Malate dehydrogenase (MDH2) in Macaca mulatta

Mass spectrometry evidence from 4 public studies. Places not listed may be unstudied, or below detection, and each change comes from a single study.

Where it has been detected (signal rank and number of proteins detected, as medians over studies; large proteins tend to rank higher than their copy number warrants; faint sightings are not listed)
- heart: #15 of 3300 (1 study)
- kidney: #21 of 5900 (1 study)
- hippocampus: #22 of 5800 (1 study)
- supramarginal gyrus: #26 of 6200 (1 study)
- superior temporal gyrus: #30 of 6000 (1 study)
- thymus: #34 of 6800 (1 study)
- hypothalamus: #34 of 6100 (1 study)
- adrenal gland: #42 of 7100 (1 study)
- frontal pole: #42 of 6000 (1 study)
- cecum: #48 of 6500 (1 study)
- primary visual cortex: #21 of 1200 (1 study)
- dorsolateral prefrontal cortex: #24 of 1100 (1 study)
- liver: #54 of 4900 (1 study)
- entorhinal cortex: #31 of 1300 (1 study)
- duodenum: #69 of 5900 (1 study)
- skin of back: #69 of 5300 (1 study)
- stomach: #82 of 6600 (1 study)
- skeletal muscle: #49 of 2000 (1 study)
- fallopian tube: #88 of 6400 (1 study)
- pancreas: #86 of 5300 (1 study)
- facial skin: #71 of 3400 (1 study)
- pituitary gland: #100 of 7200 (1 study)
- lung: #110 of 6200 (1 study)
- thyroid gland: #100 of 5000 (1 study)
- ileocecum: #110 of 5300 (1 study)
- uterus: #100 of 4800 (1 study)
- carotid artery: #100 of 4500 (1 study)
- spleen: #150 of 6400 (1 study)
- aortic arch: #160 of 4800 (1 study)
- ovary: #160 of 4400 (1 study)
- femoral artery: #150 of 3500 (1 study)
- femoral vein: #170 of 3300 (1 study)
- seminal plasma: #370 of 1600 (1 study)

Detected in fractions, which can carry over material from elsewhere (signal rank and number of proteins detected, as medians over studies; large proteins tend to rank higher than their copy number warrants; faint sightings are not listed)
- prefrontal cortex, heat-stable fraction: #270 of 1200 (1 study)